rab-18 Ras-related protein Rab-18, Caenorhabditis elegans

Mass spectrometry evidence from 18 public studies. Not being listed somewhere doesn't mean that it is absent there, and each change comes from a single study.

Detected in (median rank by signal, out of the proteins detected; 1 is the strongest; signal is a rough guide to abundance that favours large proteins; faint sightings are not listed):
L4 larva	#1400 of 6000 (1 study)
whole organism	#1400 of 3800 (5 studies, 1300 to 2600)
dauer larva	#1300 of 3100 (1 study)
whole body	#1800 of 5200 (6 studies, 890 to 2100)
whole animal	#2000 of 5500 (2 studies, 1900 to 2100)
larva	#1500 of 3300 (1 study)
intestine	#1400 of 2100 (1 study)
young adult	#2800 of 5200 (2 studies, 2700 to 2800)

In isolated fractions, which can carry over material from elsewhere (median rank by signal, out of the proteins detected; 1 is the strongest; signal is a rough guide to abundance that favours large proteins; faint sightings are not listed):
L4 larva, mitochondria	#720 of 5900 (1 study)

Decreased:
added Hsp17 vs no added chaperone [soluble fraction of lysate from non-synchronized hsp-17 deletion Caenorhabditis elegans heated at 37 °C]: 1.5× (n=4)
added Sip1 vs no added chaperone [soluble fraction of lysate from non-synchronized hsp-17 deletion Caenorhabditis elegans heated at 37 °C]: 1.6× (n=4)

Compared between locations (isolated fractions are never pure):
gonad vs intestine, single-worm tissue [Caenorhabditis elegans]: 5.7× lower (n=6)
gonad vs intestine, tissue pooled from five worms [Caenorhabditis elegans]: 4.5× lower (n=4)
gonad vs intestine [Caenorhabditis elegans]: 6.8× lower (n=3)